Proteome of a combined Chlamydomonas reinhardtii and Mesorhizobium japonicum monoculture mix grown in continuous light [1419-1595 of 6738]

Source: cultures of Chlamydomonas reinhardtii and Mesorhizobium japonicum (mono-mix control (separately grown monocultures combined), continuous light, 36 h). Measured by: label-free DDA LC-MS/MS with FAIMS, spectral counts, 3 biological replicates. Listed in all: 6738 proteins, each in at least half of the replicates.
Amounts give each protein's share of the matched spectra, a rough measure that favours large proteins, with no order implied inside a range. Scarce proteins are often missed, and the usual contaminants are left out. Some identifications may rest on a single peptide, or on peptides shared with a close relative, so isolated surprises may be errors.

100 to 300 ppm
ATP synthase subunit b 1 (atpF1) from Mesorhizobium japonicum; ATP synthase subunit delta (atpH) from Mesorhizobium japonicum; Cilia- and flagella-associated protein 53 (CFAP53) from Chlamydomonas reinhardtii; Small ribosomal subunit protein uS2 (CHLREDRAFT_126059) from Chlamydomonas reinhardtii; Hemerythrin-like domain-containing protein (CHLRE_01g013450v5) from Chlamydomonas reinhardtii; acetylglutamate kinase (CHLRE_01g015000v5) from Chlamydomonas reinhardtii; Probable bifunctional methylthioribulose-1-phosphate dehydratase/enolase-phosphatase E1 (CHLRE_01g016528v5) from Chlamydomonas reinhardtii; Transmembrane 9 superfamily member (CHLRE_01g024350v5) from Chlamydomonas reinhardtii; FAD-binding domain-containing protein (CHLRE_01g026900v5) from Chlamydomonas reinhardtii; RNA helicase (CHLRE_01g028200v5) from Chlamydomonas reinhardtii; UBA domain-containing protein (CHLRE_01g030550v5) from Chlamydomonas reinhardtii; COP9 signalosome complex subunit 2 (CHLRE_01g030800v5) from Chlamydomonas reinhardtii; Proteasome subunit alpha type (CHLRE_01g030850v5) from Chlamydomonas reinhardtii; Uncharacterized protein (CHLRE_01g058886v5) from Chlamydomonas reinhardtii; Pre-mRNA-processing factor 19 (CHLRE_02g073650v5) from Chlamydomonas reinhardtii; Uroporphyrinogen decarboxylase (CHLRE_02g073700v5) from Chlamydomonas reinhardtii; Kinesin-like protein (CHLRE_02g073750v5) from Chlamydomonas reinhardtii; Homoserine kinase (CHLRE_02g082250v5) from Chlamydomonas reinhardtii; Inositol-1-monophosphatase (CHLRE_02g085900v5) from Chlamydomonas reinhardtii; NTF2 domain-containing protein (CHLRE_02g092400v5) from Chlamydomonas reinhardtii; Uncharacterized protein (CHLRE_02g099150v5) from Chlamydomonas reinhardtii; Uncharacterized protein (CHLRE_02g102450v5) from Chlamydomonas reinhardtii; Large ribosomal subunit protein bL17c (CHLRE_02g108850v5) from Chlamydomonas reinhardtii; 1,4-dihydroxy-2-naphthoyl-CoA synthase (CHLRE_02g114250v5) from Chlamydomonas reinhardtii; serine C-palmitoyltransferase (CHLRE_03g146507v5) from Chlamydomonas reinhardtii; EF-hand domain-containing protein (CHLRE_03g150300v5) from Chlamydomonas reinhardtii; TOG domain-containing protein (CHLRE_03g154425v5) from Chlamydomonas reinhardtii.
Uncharacterized protein (CHLRE_03g157900v5) from Chlamydomonas reinhardtii; Protein-serine/threonine phosphatase (CHLRE_03g158050v5) from Chlamydomonas reinhardtii; Midasin (CHLRE_03g161800v5) from Chlamydomonas reinhardtii; Uncharacterized protein (CHLRE_03g163500v5) from Chlamydomonas reinhardtii; Translocon Sec61/SecY plug domain-containing protein (CHLRE_03g171350v5) from Chlamydomonas reinhardtii; HVA22-like protein (CHLRE_03g177500v5) from Chlamydomonas reinhardtii; Uncharacterized protein (CHLRE_03g195200v5) from Chlamydomonas reinhardtii; PsbP C-terminal domain-containing protein (CHLRE_03g198850v5) from Chlamydomonas reinhardtii; Uncharacterized protein (CHLRE_03g207700v5) from Chlamydomonas reinhardtii; Starch synthase, chloroplastic/amyloplastic (CHLRE_04g215150v5) from Chlamydomonas reinhardtii; Pre-mRNA-processing factor 17 (CHLRE_04g226450v5) from Chlamydomonas reinhardtii; Uncharacterized protein (CHLRE_05g243800v5) from Chlamydomonas reinhardtii; Actin-related protein (CHLRE_06g249300v5) from Chlamydomonas reinhardtii; 30S ribosomal protein S15 (CHLRE_06g264300v5) from Chlamydomonas reinhardtii; SAM-dependent MTase RsmB/NOP-type domain-containing protein (CHLRE_06g273413v5) from Chlamydomonas reinhardtii; NFACT RNA-binding domain-containing protein (CHLRE_06g275300v5) from Chlamydomonas reinhardtii; Saccharopine dehydrogenase NADP binding domain-containing protein (CHLRE_06g277100v5) from Chlamydomonas reinhardtii; Uncharacterized protein (CHLRE_06g278211v5) from Chlamydomonas reinhardtii; RRM domain-containing protein (CHLRE_06g278239v5) from Chlamydomonas reinhardtii; BSD domain-containing protein (CHLRE_06g284000v5) from Chlamydomonas reinhardtii; Uncharacterized protein (CHLRE_06g285401v5) from Chlamydomonas reinhardtii; Conserved oligomeric Golgi complex subunit 4 (CHLRE_06g287250v5) from Chlamydomonas reinhardtii; 1,4-alpha-glucan branching enzyme (CHLRE_06g289850v5) from Chlamydomonas reinhardtii; PROP1-like PPR domain-containing protein (CHLRE_06g298300v5) from Chlamydomonas reinhardtii; ATP-dependent Clp protease proteolytic subunit (CHLRE_06g299650v5) from Chlamydomonas reinhardtii; C-CAP/cofactor C-like domain-containing protein (CHLRE_06g304100v5) from Chlamydomonas reinhardtii; Phytanoyl-CoA dioxygenase (CHLRE_07g320900v5) from Chlamydomonas reinhardtii.
Uncharacterized protein (CHLRE_07g321400v5) from Chlamydomonas reinhardtii; DNA-directed RNA polymerase subunit beta (CHLRE_07g322176v5) from Chlamydomonas reinhardtii; 60S ribosomal protein L38 (CHLRE_07g325746v5) from Chlamydomonas reinhardtii; tRNA-binding domain-containing protein (CHLRE_07g326950v5) from Chlamydomonas reinhardtii; Uncharacterized protein (CHLRE_07g339050v5) from Chlamydomonas reinhardtii; Ferrochelatase (CHLRE_07g339750v5) from Chlamydomonas reinhardtii; Uncharacterized protein (CHLRE_07g341550v5) from Chlamydomonas reinhardtii; Prefoldin subunit 2 (CHLRE_07g342250v5) from Chlamydomonas reinhardtii; Xaa-Pro dipeptidase (CHLRE_07g342920v5) from Chlamydomonas reinhardtii; Inositol polyphosphate-related phosphatase domain-containing protein (CHLRE_07g352400v5) from Chlamydomonas reinhardtii; RRM domain-containing protein (CHLRE_07g352650v5) from Chlamydomonas reinhardtii; Uncharacterized protein (CHLRE_08g362650v5) from Chlamydomonas reinhardtii; Uncharacterized protein (CHLRE_08g366150v5) from Chlamydomonas reinhardtii; Uncharacterized protein (CHLRE_08g379200v5) from Chlamydomonas reinhardtii; ENTH domain-containing protein (CHLRE_09g393136v5) from Chlamydomonas reinhardtii; Guanylate kinase 1 (CHLRE_09g394102v5) from Chlamydomonas reinhardtii; Cilia- and flagella-associated protein 36 (CHLRE_09g395250v5) from Chlamydomonas reinhardtii; peptidylprolyl isomerase (CHLRE_09g398067v5) from Chlamydomonas reinhardtii; RING-type E3 ubiquitin transferase (CHLRE_09g398350v5) from Chlamydomonas reinhardtii; Kinesin motor domain-containing protein (CHLRE_10g418950v5) from Chlamydomonas reinhardtii; J domain-containing protein (CHLRE_10g420100v5) from Chlamydomonas reinhardtii; tRNA-dihydrouridine(47) synthase [NAD(P)(+)] (CHLRE_10g423400v5) from Chlamydomonas reinhardtii; Uncharacterized protein (CHLRE_10g428200v5) from Chlamydomonas reinhardtii; Uncharacterized protein (CHLRE_10g443350v5) from Chlamydomonas reinhardtii; Mitochondrial glycoprotein (CHLRE_10g447100v5) from Chlamydomonas reinhardtii; Uncharacterized protein (CHLRE_10g447300v5) from Chlamydomonas reinhardtii; NADH:ubiquinone oxidoreductase 24 kD subunit (CHLRE_10g450400v5) from Chlamydomonas reinhardtii.
CR084 protein (CHLRE_10g458550v5) from Chlamydomonas reinhardtii; Acyl-coenzyme A oxidase (CHLRE_11g467350v5) from Chlamydomonas reinhardtii; SAP domain-containing protein (CHLRE_11g467576v5) from Chlamydomonas reinhardtii; Amidase domain-containing protein (CHLRE_11g467630v5) from Chlamydomonas reinhardtii; Uncharacterized protein (CHLRE_11g467773v5) from Chlamydomonas reinhardtii; uracil phosphoribosyltransferase (CHLRE_11g467778v5) from Chlamydomonas reinhardtii; Uncharacterized protein (CHLRE_11g469150v5) from Chlamydomonas reinhardtii; Ornithine aminotransferase (CHLRE_11g474800v5) from Chlamydomonas reinhardtii; 60S ribosomal protein L31 (CHLRE_12g489153v5) from Chlamydomonas reinhardtii; Uncharacterized protein (CHLRE_12g490500v5) from Chlamydomonas reinhardtii; Uncharacterized protein (CHLRE_12g493950v5) from Chlamydomonas reinhardtii; 1-(5-phosphoribosyl)-5-[(5-phosphoribosylamino)methylideneamino] imidazole-4-carboxamide isomerase HISN3, chloroplastic (CHLRE_12g495300v5) from Chlamydomonas reinhardtii; Guanine nucleotide-binding protein subunit beta-like protein (CHLRE_12g495650v5) from Chlamydomonas reinhardtii; 3-oxoacyl-[acyl-carrier-protein] reductase (CHLRE_12g495850v5) from Chlamydomonas reinhardtii; NADH:ubiquinone oxidoreductase subunit 8 (CHLRE_12g496750v5) from Chlamydomonas reinhardtii; RCC1-like domain-containing protein (CHLRE_12g498450v5) from Chlamydomonas reinhardtii; C2 domain-containing protein (CHLRE_12g498950v5) from Chlamydomonas reinhardtii; Methyltransferase type 11 domain-containing protein (CHLRE_12g503650v5) from Chlamydomonas reinhardtii; THO complex subunit 2 (CHLRE_12g507700v5) from Chlamydomonas reinhardtii; Mitogen-activated protein kinase (CHLRE_12g508900v5) from Chlamydomonas reinhardtii; Uncharacterized protein (CHLRE_12g510000v5) from Chlamydomonas reinhardtii; Mg-protoporphyrin IX chelatase (CHLRE_12g510800v5) from Chlamydomonas reinhardtii; Nucleoporin Nup133/Nup155-like N-terminal domain-containing protein (CHLRE_12g521750v5) from Chlamydomonas reinhardtii; Uncharacterized protein (CHLRE_12g525150v5) from Chlamydomonas reinhardtii; Putative rRNA methyltransferase (CHLRE_12g529500v5) from Chlamydomonas reinhardtii; peptidylprolyl isomerase (CHLRE_12g534700v5) from Chlamydomonas reinhardtii; S-(hydroxymethyl)glutathione dehydrogenase (CHLRE_12g543350v5) from Chlamydomonas reinhardtii.
Uncharacterized protein (CHLRE_12g546300v5) from Chlamydomonas reinhardtii; ABC transporter domain-containing protein (CHLRE_12g547300v5) from Chlamydomonas reinhardtii; Amine oxidase domain-containing protein (CHLRE_12g560900v5) from Chlamydomonas reinhardtii; Uncharacterized protein (CHLRE_13g562750v5) from Chlamydomonas reinhardtii; Uncharacterized protein (CHLRE_13g565400v5) from Chlamydomonas reinhardtii; H/ACA ribonucleoprotein complex subunit (CHLRE_13g567850v5) from Chlamydomonas reinhardtii; Small ribosomal subunit protein uS9c (CHLRE_13g573351v5) from Chlamydomonas reinhardtii; SERRATE/Ars2 C-terminal domain-containing protein (CHLRE_13g575900v5) from Chlamydomonas reinhardtii; Uncharacterized protein (CHLRE_13g579550v5) from Chlamydomonas reinhardtii; SET domain-containing protein (CHLRE_13g581900v5) from Chlamydomonas reinhardtii; VHS domain-containing protein (CHLRE_13g585100v5) from Chlamydomonas reinhardtii; Leucine aminopeptidase (CHLRE_13g585900v5) from Chlamydomonas reinhardtii; Peptidyl-prolyl cis-trans isomerase (CHLRE_13g588100v5) from Chlamydomonas reinhardtii; Uncharacterized protein (CHLRE_13g607900v5) from Chlamydomonas reinhardtii; Pyrroline-5-carboxylate reductase catalytic N-terminal domain-containing protein (CHLRE_14g631600v5) from Chlamydomonas reinhardtii; ABC transporter domain-containing protein (CHLRE_15g637761v5) from Chlamydomonas reinhardtii; SET domain-containing protein (CHLRE_16g664000v5) from Chlamydomonas reinhardtii; Flagellar associated protein (CHLRE_16g668150v5) from Chlamydomonas reinhardtii; Peptidyl-prolyl cis-trans isomerase (CHLRE_16g671900v5) from Chlamydomonas reinhardtii; GIY-YIG domain-containing protein (CHLRE_16g671950v5) from Chlamydomonas reinhardtii; Eukaryotic translation initiation factor 3 subunit H (CHLRE_16g676314v5) from Chlamydomonas reinhardtii; AP-1 complex subunit gamma (CHLRE_16g676650v5) from Chlamydomonas reinhardtii; CP-type G domain-containing protein (CHLRE_16g680944v5) from Chlamydomonas reinhardtii; 40S ribosomal protein S26 (CHLRE_16g682300v5) from Chlamydomonas reinhardtii; Uncharacterized protein (CHLRE_16g685573v5) from Chlamydomonas reinhardtii; Glycosyl hydrolase family 13 catalytic domain-containing protein (CHLRE_17g698850v5) from Chlamydomonas reinhardtii; Nuclear pore protein (CHLRE_17g717800v5) from Chlamydomonas reinhardtii.
Lupus La protein (CHLRE_17g724200v5) from Chlamydomonas reinhardtii; RRM domain-containing protein (CHLRE_17g725301v5) from Chlamydomonas reinhardtii; Ubiquitin carboxyl-terminal hydrolase (CHLRE_17g726050v5) from Chlamydomonas reinhardtii; PRC-barrel domain-containing protein (CHLRE_17g738200v5) from Chlamydomonas reinhardtii; RNA helicase (CHLRE_24g755347v5) from Chlamydomonas reinhardtii; Histidine--tRNA ligase (hisS) from Mesorhizobium japonicum; 3-isopropylmalate dehydratase small subunit (leuD) from Mesorhizobium japonicum; Deoxyguanosinetriphosphate triphosphohydrolase-like protein 2 (mlr6429) from Mesorhizobium japonicum; Caltractin (P05434) from Chlamydomonas reinhardtii; Photosystem II protein PSBR, chloroplastic (PSBR) from Chlamydomonas reinhardtii; Large ribosomal subunit protein uL10 (rplJ) from Mesorhizobium japonicum; Large ribosomal subunit protein uL13 (rplM) from Mesorhizobium japonicum; Large ribosomal subunit protein uL15 (rplO) from Mesorhizobium japonicum; Small ribosomal subunit protein uS12 (rpsL) from Mesorhizobium japonicum; Small ribosomal subunit protein uS14 (rpsN) from Mesorhizobium japonicum; Small ribosomal subunit protein uS17 (rpsQ) from Mesorhizobium japonicum; cysteine synthase A (WP_010909309.1) from Mesorhizobium japonicum; NAD(P)-dependent oxidoreductase (WP_010909472.1) from Mesorhizobium japonicum; glycerophosphodiester phosphodiesterase (WP_010909561.1) from Mesorhizobium japonicum; FAD-dependent oxidoreductase (WP_010910027.1) from Mesorhizobium japonicum; UDP-N-acetylmuramoylalanyl-D-glutamyl-2,6-diaminopimelate--D-alanyl-D-alanine ligase (WP_010910258.1) from Mesorhizobium japonicum; redox-regulated ATPase YchF (WP_010911110.1) from Mesorhizobium japonicum; low specificity L-threonine aldolase (WP_010911364.1) from Mesorhizobium japonicum; aldehyde dehydrogenase family protein (WP_010911397.1) from Mesorhizobium japonicum; ABC transporter substrate-binding protein (WP_010911593.1) from Mesorhizobium japonicum; efflux RND transporter permease subunit (WP_010911847.1) from Mesorhizobium japonicum; ABC-F family ATP-binding cassette domain-containing protein (WP_010912010.1) from Mesorhizobium japonicum.
hypothetical protein (WP_010912012.1) from Mesorhizobium japonicum; 2-dehydro-3-deoxy-6-phosphogalactonate aldolase (WP_010912672.1) from Mesorhizobium japonicum; xylulokinase (WP_010912892.1) from Mesorhizobium japonicum; formate dehydrogenase subunit alpha (WP_010913191.1) from Mesorhizobium japonicum; acyl-CoA dehydrogenase (WP_010913375.1) from Mesorhizobium japonicum; DNA photolyase family protein (WP_010915359.1) from Mesorhizobium japonicum; bifunctional diaminohydroxyphosphoribosylaminopyrimidine deaminase/5-amino-6-(5-phosphoribosylamino)uracil reductase RibD (WP_010915594.1) from Mesorhizobium japonicum; aldo/keto reductase (WP_010915654.1) from Mesorhizobium japonicum; DUF2059 domain-containing protein (WP_044547624.1) from Mesorhizobium japonicum; beta-ketoacyl-ACP synthase (WP_044547873.1) from Mesorhizobium japonicum; Gfo/Idh/MocA family oxidoreductase (WP_044548712.1) from Mesorhizobium japonicum; efflux RND transporter periplasmic adaptor subunit (WP_080512076.1) from Mesorhizobium japonicum; hypothetical protein (WP_157866246.1) from Mesorhizobium japonicum; PRC-barrel domain-containing protein (WP_244420557.1) from Mesorhizobium japonicum; NAD-dependent epimerase/dehydratase family protein (WP_244420654.1) from Mesorhizobium japonicum.